## Metabolites measured in untreated PRDX1-deficient human U2OS cells

Polar metabolites were extracted with cold methanol from U2OS osteosarcoma cells in which the peroxiredoxin 1 gene (PRDX1) had been disrupted by CRISPR-Cas9. PRDX1 is a thiol peroxidase that removes hydrogen peroxide. The edited cells are a pooled population, not a single clone. Metabolites were measured with a targeted triple quadrupole panel, so only metabolites on that panel could be detected.

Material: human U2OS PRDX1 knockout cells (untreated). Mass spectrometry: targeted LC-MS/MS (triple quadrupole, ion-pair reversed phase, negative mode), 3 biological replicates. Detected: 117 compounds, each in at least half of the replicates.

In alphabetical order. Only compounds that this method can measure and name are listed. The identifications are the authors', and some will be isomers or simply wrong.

2-Oxobutyric acid; 2-Oxoglutaric acid; Aconitic acid: found in 2 of 3; Adenine; Adipic acid; Allantoin; Aminoadipic acid; AMP; Arabitol; Arginine; Argininosuccinic acid; Asparagine; Aspartic acid; ATP; cAMP; CAR 14:0; CAR 16:0; CAR 2:0; CAR 4:0.
Carnitine; Citramalic acid; Citric acid or Isocitric acid; Citrulline; CMP; Creatine; Creatine phosphate; Creatinine; CTP; Cystathionine; Cystine; Cytidine: found in 2 of 3; dAMP; dATP; dCMP; Deoxy-(methylthio)adenosine; Deoxyribose phosphate; Deoxyuridine; Dihydrosphingosine.
Dihydroxyacetone phosphate; Dihydroxyisovaleric acid; dTTP; FAD; Folic acid; Fructose 1,6-bisphosphate; gamma-Glutamylcysteine; Glutamic acid; Glutamine; Glutathione disulfide; Glyceric acid; Glycine; GTP; Guanosine; Hexose; Hexose 1-phosphate; Hexose phosphate; Histidine; Homoserine: found in 2 of 3.
Hydroxyglutamic acid; Hydroxyglutaric acid; Hypoxanthine; IMP; Isoleucine; Itaconic acid; ITP; Ketovaleric acid; Lactic acid; Leucine; Maleic acid; Malic acid; Methionine; N-Acetylglucosamine phosphate; N-Acetylglutamic acid; N-Acetylneuraminic acid; N-Carbamoylaspartic acid; N-Carbamoylglutamic acid; N-Formyltyrosine.
NAD+; Orotic acid; Oxamic acid; Pantothenic acid; Pentahydroxyhexanoic acid; Pentose; Phenylalanine; Phenylpyruvic acid; Phosphoenolpyruvic acid; Phosphoethanolamine; Phosphoglyceric acid; Phosphoserine; Proline; Pyridoxal; Pyridoxal 5'-phosphate; Pyridoxic acid; Pyridoxine; Pyruvic acid; Riboflavin.
Ribonic acid gamma-lactone; Ribose 5-phosphate; S-Adenosylhomocysteine; Serine; Succinic acid; Taurine; Thiamine; Threonine; Thymidine; Tryptophan; Tyrosine; UDP-hexose; UMP; Uracil; Uric acid; Uridine; UTP; Valine; Xanthine.
Xanthosine; Xylitol; Xylulose 5-phosphate.

Nucleotide precursors including orotic acid, N-carbamoylaspartic acid and IMP were detected, as were glutathione disulfide and gamma-glutamylcysteine from glutathione metabolism. The edited population was reported to regain some PRDX1 expression over time in culture, so the loss may be incomplete.